Title: Sus scrofa cAMP responsive element binding protein 1 (CREB1), mRNA. (ATF1), Sus scrofa

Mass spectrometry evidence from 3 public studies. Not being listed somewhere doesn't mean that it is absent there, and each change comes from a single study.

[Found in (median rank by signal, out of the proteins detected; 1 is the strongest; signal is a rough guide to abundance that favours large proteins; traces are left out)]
  pancreatic ductal organoids [#2400 of 8300 (1 study)]
  right atrium [#3200 of 5200 (1 study)]
  right ventricle [#3400 of 5000 (1 study)]
  left atrium [#3600 of 5200 (1 study)]
  anterior pituitary cells [#4500 of 6400 (1 study)]